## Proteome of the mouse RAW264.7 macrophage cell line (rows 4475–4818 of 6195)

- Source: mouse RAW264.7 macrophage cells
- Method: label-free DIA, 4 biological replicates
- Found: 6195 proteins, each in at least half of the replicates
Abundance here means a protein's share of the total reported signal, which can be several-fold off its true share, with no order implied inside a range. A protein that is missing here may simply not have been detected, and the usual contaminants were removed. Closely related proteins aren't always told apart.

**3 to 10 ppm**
- Aagab – Alpha- and gamma-adaptin-binding protein p34
- Aar2 – Protein AAR2 homolog
- Abcb6 – ATP-binding cassette sub-family B member 6
- Abhd5 – 1-acylglycerol-3-phosphate O-acyltransferase ABHD5
- Abitram – Protein Abitram
- Acod1 – Cis-aconitate decarboxylase
- Adam8 – Disintegrin and metalloproteinase domain-containing protein 8
- Adck1 – AarF domain-containing protein kinase 1
- Aftph – Aftiphilin
- Ak1 – Adenylate kinase isoenzyme 1
- Aldh6a1 – Methylmalonate-semialdehyde/malonate-semialdehyde dehydrogenase [acylating], mitochondrial
- Ampd3 – AMP deaminase 3
- Anapc4 – Anaphase-promoting complex subunit 4
- Anapc5 – Anaphase-promoting complex subunit 5
- Anapc7 – Anaphase-promoting complex subunit 7
- Ankrd46 – Ankyrin repeat domain-containing protein 46
- Arid2 – AT-rich interactive domain-containing protein 2
- Arid3a – AT-rich interactive domain-containing protein 3A
- Arl6ip4 – ADP-ribosylation factor-like protein 6-interacting protein 4
- Arnt – Aryl hydrocarbon receptor nuclear translocator
- Ass1 – Argininosuccinate synthase
- Atf3 – Cyclic AMP-dependent transcription factor ATF-3
- Atf6b – Cyclic AMP-dependent transcription factor ATF-6 beta
- Atf7 – Cyclic AMP-dependent transcription factor ATF-7
- Atf7ip – Activating transcription factor 7-interacting protein 1
- Atg2a – Autophagy-related protein 2 homolog A
- Atg2b – Autophagy-related protein 2 homolog B
- Aurka – Aurora kinase A
- B3galt6 – Beta-1,3-galactosyltransferase 6
- Bfar – Bifunctional apoptosis regulator
- Brap – BRCA1-associated protein
- Brd1 – Bromodomain-containing protein 1
- Brd8 – Bromodomain-containing protein 8
- Btd – Biotinidase
- Cbx4 – E3 SUMO-protein ligase CBX4
- Ccdc90b – Coiled-coil domain-containing protein 90B, mitochondrial
- Cdk5rap1 – Mitochondrial tRNA methylthiotransferase CDK5RAP1
- Cdt1 – DNA replication factor Cdt1
- Cenpb – Major centromere autoantigen B
- Cep131 – Centrosomal protein of 131 kDa
- Cep250 – Centrosome-associated protein CEP250
- Cep41 – Centrosomal protein of 41 kDa
- Chek1 – Serine/threonine-protein kinase Chk1
- Chuk – Inhibitor of nuclear factor kappa-B kinase subunit alpha
- Cir1 – Corepressor interacting with RBPJ 1
- Cisd3 – CDGSH iron-sulfur domain-containing protein 3, mitochondrial
- Cln8 – Protein CLN8
- Clptm1l – Lipid scramblase CLPTM1L
- Cnot6l – CCR4-NOT transcription complex subunit 6-like
- Cnot7 – CCR4-NOT transcription complex subunit 7
- Cnot8 – CCR4-NOT transcription complex subunit 8
- Cnpy4 – Protein canopy homolog 4
- Coq5 – 2-methoxy-6-polyprenyl-1,4-benzoquinol methylase, mitochondrial
- Cpped1 – Serine/threonine-protein phosphatase CPPED1
- Crtc1 – CREB-regulated transcription coactivator 1
- Crtc3 – CREB-regulated transcription coactivator 3
- Ctdsp1 – Carboxy-terminal domain RNA polymerase II polypeptide A small phosphatase 1
- Ctnna1 – Catenin alpha-1
- Dapp1 – Dual adapter for phosphotyrosine and 3-phosphotyrosine and 3-phosphoinositide
- Dctd – Deoxycytidylate deaminase
- Dennd6a – Protein DENND6A
- Derpc – Decreased expression in renal and prostate cancer protein
- Dhrs13 – Dehydrogenase/reductase SDR family member 13
- Dhrs3 – Short-chain dehydrogenase/reductase 3
- Dicer1 – Endoribonuclease Dicer
- Dlgap4 – Disks large-associated protein 4
- Dmac2 – Distal membrane-arm assembly complex protein 2
- Dmxl1 – DmX-like protein 1
- Dpcd – Protein DPCD
- Dsn1 – Kinetochore-associated protein DSN1 homolog
- Dusp22 – Dual specificity protein phosphatase 22
- Dyrk1a – Dual specificity tyrosine-phosphorylation-regulated kinase 1A
- Edem1 – ER degradation-enhancing alpha-mannosidase-like protein 1
- Eef1akmt2 – EEF1A lysine methyltransferase 2
- Eef2k – Eukaryotic elongation factor 2 kinase
- Eif4e2 – Eukaryotic translation initiation factor 4E type 2
- Eif4e3 – Eukaryotic translation initiation factor 4E type 3
- Elf2 – ETS-related transcription factor Elf-2
- Emilin2 – EMILIN-2
- Ep400 – E1A-binding protein p400
- Epn1 – Epsin-1
- Ercc4 – DNA repair endonuclease XPF
- Etnk1 – Ethanolamine kinase 1
- Exoc6b – Exocyst complex component 6B
- Fastkd5 – FAST kinase domain-containing protein 5, mitochondrial
- Fbxo30 – F-box only protein 30
- Fcsk – L-fucose kinase
- Fgfr1op2 – FGFR1 oncogene partner 2 homolog
- Fiz1 – Flt3-interacting zinc finger protein 1
- Flnc – Filamin-C
- Fn3krp – Ketosamine-3-kinase
- Fsaf1 – 40S small subunit processome assembly factor 1
- Gabarapl1 – Gamma-aminobutyric acid receptor-associated protein-like 1
- Gabarapl2 – Gamma-aminobutyric acid receptor-associated protein-like 2
- Galm – Galactose mutarotase
- Gcfc2 – Intron Large complex component GCFC2
- Gch1 – GTP cyclohydrolase 1
- Gemin8 – Gem-associated protein 8
- Gfod1 – Glucose-fructose oxidoreductase domain-containing protein 1
- Glce – D-glucuronyl C5-epimerase
- Glmn – Glomulin
- Gnpda2 – Glucosamine-6-phosphate deaminase 2
- Gnptab – N-acetylglucosamine-1-phosphotransferase subunits alpha/beta
- Golga7 – Golgin subfamily A member 7
- Gpatch1 – G patch domain-containing protein 1
- Gpatch11 – G patch domain-containing protein 11
- Gtpbp2 – GTP-binding protein 2
- Gxylt1 – Glucoside xylosyltransferase 1
- Heatr5b – HEAT repeat-containing protein 5B
- Hmces – Abasic site processing protein HMCES
- Hmg20a – High mobility group protein 20A
- Hps6 – BLOC-2 complex member HPS6
- Il1rn – Interleukin-1 receptor antagonist protein
- Impact – Protein IMPACT
- Ino80 – Chromatin-remodeling ATPase INO80
- Ints14 – Integrator complex subunit 14
- Ints7 – Integrator complex subunit 7
- Ints8 – Integrator complex subunit 8
- Jade3 – Protein Jade-3
- Kank2 – KN motif and ankyrin repeat domain-containing protein 2
- Kansl2 – KAT8 regulatory NSL complex subunit 2
- Kctd12 – BTB/POZ domain-containing protein KCTD12
- Kdm4a – Lysine-specific demethylase 4A
- Kdm5a – Lysine-specific demethylase 5A
- Kdm5c – Lysine-specific demethylase 5C
- Khdc4 – KH homology domain-containing protein 4
- Kif1b – Kinesin-like protein KIF1B
- Kif1c – Kinesin-like protein KIF1C
- Kif21b – Kinesin-like protein KIF21B
- Kif22 – Kinesin-like protein KIF22
- Kif3a – Kinesin-like protein KIF3A
- Kif3b – Kinesin-like protein KIF3B
- Klhl20 – Kelch-like protein 20
- Klhl26 – Kelch-like protein 26
- Knstrn – Small kinetochore-associated protein
- Kyat3 – Kynurenine--oxoglutarate transaminase 3
- L3hypdh – Trans-L-3-hydroxyproline dehydratase
- Lats1 – Serine/threonine-protein kinase LATS1
- Limd2 – LIM domain-containing protein 2
- Limk2 – LIM domain kinase 2
- Lipt1 – Lipoyl amidotransferase LIPT1, mitochondrial
- Lonp2 – Lon protease homolog 2, peroxisomal
- Lpcat4 – Lysophospholipid acyltransferase LPCAT4
- Lrrc75a – Leucine-rich repeat-containing protein 75A
- Madd – MAP kinase-activating death domain protein
- Man1a1 – Mannosyl-oligosaccharide 1,2-alpha-mannosidase IA
- Man2a2 – Alpha-mannosidase 2x
- Maob – Amine oxidase [flavin-containing] B
- Map3k2 – Mitogen-activated protein kinase kinase kinase 2
- Mbtps2 – Membrane-bound transcription factor site-2 protease
- Mcee – Methylmalonyl-CoA epimerase, mitochondrial
- Mcm3ap – Germinal-center associated nuclear protein
- Meak7 – MTOR-associated protein MEAK7
- Med12 – Mediator of RNA polymerase II transcription subunit 12
- Med14 – Mediator of RNA polymerase II transcription subunit 14
- Med23 – Mediator of RNA polymerase II transcription subunit 23
- Metap1d – Methionine aminopeptidase 1D, mitochondrial
- Mettl14 – N(6)-adenosine-methyltransferase non-catalytic subunit METTL14
- Mettl3 – N(6)-adenosine-methyltransferase catalytic subunit METTL3
- Milr1 – Allergin-1
- Mkrn2 – E3 ubiquitin-protein ligase makorin-2
- Mob2 – MOB kinase activator 2
- Mocos – Molybdenum cofactor sulfurase
- Mon2 – Protein MON2 homolog
- Mpdu1 – Mannose-P-dolichol utilization defect 1 protein
- Mpnd – MPN domain-containing protein
- Mprip – Myosin phosphatase Rho-interacting protein
- Mrfap1 – MORF4 family-associated protein 1
- Mthfs – 5-formyltetrahydrofolate cyclo-ligase
- Mtmr3 – Phosphatidylinositol-3,5-bisphosphate 3-phosphatase MTMR3
- Mtr – Methionine synthase
- Mvk – Mevalonate kinase
- Mycn – N-myc proto-oncogene protein
- Naa30 – N-alpha-acetyltransferase 30
- Naa40 – N-alpha-acetyltransferase 40
- Nab1 – NGFI-A-binding protein 1
- Nacc1 – Nucleus accumbens-associated protein 1
- Naf1 – H/ACA ribonucleoprotein complex non-core subunit NAF1
- Nav1 – Neuron navigator 1
- Nbeal2 – Neurobeachin-like protein 2
- Nckipsd – NCK-interacting protein with SH3 domain
- Ncoa7 – Nuclear receptor coactivator 7
- Ndrg4 – Protein NDRG4
- Nenf – Neudesin
- Nhsl3 – NHS-like protein 3
- Nmt2 – Glycylpeptide N-tetradecanoyltransferase 2
- Nopchap1 – NOP protein chaperone 1
- Nr2c2 – Nuclear receptor subfamily 2 group C member 2
- Nr3c1 – Glucocorticoid receptor
- Nrp1 – Neuropilin-1
- Nsd2 – Histone-lysine N-methyltransferase NSD2
- Nsd3 – Histone-lysine N-methyltransferase NSD3
- Nufip1 – FMR1-interacting protein NUFIP1
- Nusap1 – Nucleolar and spindle-associated protein 1
- Ogfod3 – 2-oxoglutarate and iron-dependent oxygenase domain-containing protein 3
- Oxr1 – Oxidation resistance protein 1
- P2rx4 – P2X purinoceptor 4
- P3h1 – Prolyl 3-hydroxylase 1
- Pag1 – Phosphoprotein associated with glycosphingolipid-enriched microdomains 1
- Pak4 – Serine/threonine-protein kinase PAK 4
- Pan3 – PAN2-PAN3 deadenylation complex subunit Pan3
- Pars2 – Probable proline--tRNA ligase, mitochondrial
- Pcgf2/Bmi1 – Polycomb group RING finger protein 2
- Pcmtd1 – Protein-L-isoaspartate O-methyltransferase domain-containing protein 1
- Pde4d – 3',5'-cyclic-AMP phosphodiesterase 4D
- Pde4dip – Myomegalin
- Pdlim7 – PDZ and LIM domain protein 7
- Pecr – Peroxisomal trans-2-enoyl-CoA reductase
- Pex11b – Peroxisomal membrane protein 11B
- Pex6 – Peroxisomal ATPase PEX6
- Pgghg – Protein-glucosylgalactosylhydroxylysine glucosidase
- Phf2 – Lysine-specific demethylase PHF2
- Phyh – Phytanoyl-CoA dioxygenase, peroxisomal
- Piezo1 – Piezo-type mechanosensitive ion channel component 1
- Pikfyve – 1-phosphatidylinositol 3-phosphate 5-kinase
- Pip4p2 – Type 2 phosphatidylinositol 4,5-bisphosphate 4-phosphatase
- Plekhm1 – Pleckstrin homology domain-containing family M member 1
- Plk1 – Serine/threonine-protein kinase PLK1
- Pnpla6 – Patatin-like phospholipase domain-containing protein 6
- Polk – DNA polymerase kappa
- Polr2d – DNA-directed RNA polymerase II subunit RPB4
- Polr2i – DNA-directed RNA polymerase II subunit RPB9
- Polr3b – DNA-directed RNA polymerase III subunit RPC2
- Polr3e – DNA-directed RNA polymerase III subunit RPC5
- Ppp1r13l – RelA-associated inhibitor
- Ppp1r2 – Protein phosphatase inhibitor 2
- Prc1 – Protein regulator of cytokinesis 1
- Prorp – Mitochondrial ribonuclease P catalytic subunit
- Prpf18 – Pre-mRNA-splicing factor 18
- Prrc2b – Protein PRRC2B
- Psme4 – Proteasome activator complex subunit 4
- Pstk – L-seryl-tRNA(Sec) kinase
- Ptcd2 – Pentatricopeptide repeat-containing protein 2, mitochondrial
- Ptp4a2/Ptp4a1 – Protein tyrosine phosphatase type IVA 2
- Ptpn22 – Tyrosine-protein phosphatase non-receptor type 22
- Pus7l – Pseudouridylate synthase PUS7L
- Pycr1 – Pyrroline-5-carboxylate reductase 1, mitochondrial
- Q5XFZ0 – UPF0711 protein C18orf21 homolog
- Q922M7 – Ashwin
- Q9CWU4 – UPF0690 protein C1orf52 homolog
- Q9CYI0 – Protein Njmu-R1
- Rab22a – Ras-related protein Rab-22A
- Rbms2 – RNA-binding motif, single-stranded-interacting protein 2
- Rc3h1 – Roquin-1
- Rcsd1 – CapZ-interacting protein
- Relch – RAB11-binding protein RELCH
- Rfx5 – DNA-binding protein Rfx5
- rp9 – Retinitis pigmentosa 9 protein homolog
- Rsrc1 – Serine/Arginine-related protein 53
- Scrn2 – Secernin-2
- Senp1 – Sentrin-specific protease 1
- Septin8 – Septin-8
- Serinc1 – Serine incorporator 1
- Serinc3 – Serine incorporator 3
- Sgf29 – SAGA-associated factor 29
- Shoc2 – Leucine-rich repeat protein SHOC-2
- Sil1 – Nucleotide exchange factor SIL1
- Sirt7 – NAD-dependent protein deacetylase sirtuin-7
- Slc25a32 – Solute carrier family 25 member 32
- Slc25a51 – Mitochondrial nicotinamide adenine dinucleotide transporter SLC25A51
- Slc27a1 – Long-chain fatty acid transport protein 1
- Slc30a9 – Proton-coupled zinc antiporter SLC30A9, mitochondrial
- Slfn5 – Schlafen family member 5
- Slfn9 – Schlafen family member 9
- Smad2 – Mothers against decapentaplegic homolog 2
- Smg8 – Nonsense-mediated mRNA decay factor SMG8
- Snupn – Snurportin-1
- Snx18 – Sorting nexin-18
- Sp1 – Transcription factor Sp1
- Sp2 – Transcription factor Sp2
- Sp3 – Transcription factor Sp3
- Spata13 – Spermatogenesis-associated protein 13
- Spc25 – Kinetochore protein Spc25
- Spin1 – Spindlin-1
- Spn – Leukosialin
- Spryd4 – SPRY domain-containing protein 4
- Srbd1 – S1 RNA-binding domain-containing protein 1
- Ssh3 – Protein phosphatase Slingshot homolog 3
- Stard3 – StAR-related lipid transfer protein 3
- Stim2 – Stromal interaction molecule 2
- Stk11ip – Serine/threonine-protein kinase 11-interacting protein
- Supt7l – STAGA complex 65 subunit gamma
- Surf2 – Surfeit locus protein 2
- Tacc3 – Transforming acidic coiled-coil-containing protein 3
- Taf1 – Transcription initiation factor TFIID subunit 1
- Taf4b – Transcription initiation factor TFIID subunit 4B
- Tanc1 – Protein TANC1
- Tank – TRAF family member-associated NF-kappa-B activator
- Tbc1d1 – TBC1 domain family member 1
- Tbc1d10a – TBC1 domain family member 10A
- Tbpl1 – TATA box-binding protein-like 1
- Tcf20 – Transcription factor 20
- Telo2 – Telomere length regulation protein TEL2 homolog
- Terf2 – Telomeric repeat-binding factor 2
- Tgfbr2 – TGF-beta receptor type-2
- Tgs1 – Trimethylguanosine synthase
- Thap11 – THAP domain-containing protein 11
- Thap12 – 52 kDa repressor of the inhibitor of the protein kinase
- Ticam2 – TIR domain-containing adapter molecule 2
- Timm21 – Mitochondrial import inner membrane translocase subunit Tim21
- Timm22 – Mitochondrial import inner membrane translocase subunit Tim22
- Tk1 – Thymidine kinase, cytosolic
- Tlr9 – Toll-like receptor 9
- Tmed1 – Transmembrane emp24 domain-containing protein 1
- Tmem263 – Transmembrane protein 263
- Tmem68 – DGAT1/2-independent enzyme synthesizing storage lipids
- Tmod1 – Tropomodulin-1
- Tnfaip8 – Tumor necrosis factor alpha-induced protein 8
- Tnrc6b – Trinucleotide repeat-containing gene 6B protein
- Tom1l2 – TOM1-like protein 2
- Tor2a – Torsin-2A
- Traf1 – TNF receptor-associated factor 1
- Traf2 – TNF receptor-associated factor 2
- Trem2 – Triggering receptor expressed on myeloid cells 2
- Trub2 – Pseudouridylate synthase TRUB2, mitochondrial
- Tsen34 – tRNA-splicing endonuclease subunit Sen34
- Tsr3 – 18S rRNA aminocarboxypropyltransferase
- Ttc4 – Tetratricopeptide repeat protein 4
- Ttc7a – Tetratricopeptide repeat protein 7A
- Ttf1 – Transcription termination factor 1
- Ttl – Tubulin--tyrosine ligase
- Tubgcp3 – Gamma-tubulin complex component 3
- Tyw1 – S-adenosyl-L-methionine-dependent tRNA 4-demethylwyosine synthase TYW1
- Ube2e2 – Ubiquitin-conjugating enzyme E2 E2
- Ube3c – Ubiquitin-protein ligase E3C
- Ubl7 – Ubiquitin-like protein 7
- Ubn2 – Ubinuclein-2
- Upf2 – Regulator of nonsense transcripts 2
- Uros – Uroporphyrinogen-III synthase
- Vamp5 – Vesicle-associated membrane protein 5
- Vhl – von Hippel-Lindau disease tumor suppressor
- Vps37c – Vacuolar protein sorting-associated protein 37C
- Vrk3 – Serine/threonine-protein kinase VRK3
- Wdfy1 – WD repeat and FYVE domain-containing protein 1
- Wdfy3 – WD repeat and FYVE domain-containing protein 3
- Wdtc1 – WD and tetratricopeptide repeats protein 1
- Wwox – WW domain-containing oxidoreductase
- Yipf6 – Protein YIPF6
- Zc2hc1a – Zinc finger C2HC domain-containing protein 1A
- Zcchc9 – Zinc finger CCHC domain-containing protein 9
- Zmym4 – Zinc finger MYM-type protein 4
- Znf106 – Zinc finger protein 106
- Znf148 – Zinc finger protein 148
- Znf219 – Zinc finger protein 219